Serine/threonine-protein phosphatase 2B catalytic subunit (cna-1) in Neurospora crassa

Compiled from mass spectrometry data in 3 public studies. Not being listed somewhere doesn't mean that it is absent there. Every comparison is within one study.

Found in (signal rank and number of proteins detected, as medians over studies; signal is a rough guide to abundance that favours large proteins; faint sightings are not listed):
* mycelium	no. 580 of 3600 (1 study)
* conidia	no. 660 of 3600 (1 study)
* cultured cells	no. 790 of 3200 (2 studies, 730 to 860)